# DCTN1, CAP-Gly domain-containing protein, Chlorocebus sabaeus

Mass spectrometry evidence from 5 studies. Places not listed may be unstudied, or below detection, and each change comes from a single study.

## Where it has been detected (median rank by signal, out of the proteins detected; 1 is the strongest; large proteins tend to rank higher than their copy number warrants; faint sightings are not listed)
- Vero E6 cells; no. 350 of 5100 (2 studies, 130 to 580)
- Vero E6 cells (Chlorocebus sabaeus with Severe acute respiratory syndrome coronavirus 2); no. 600 of 4300 (4 studies, 270 to 1000)
- COS-7 cells; no. 1300 of 7900 (1 study)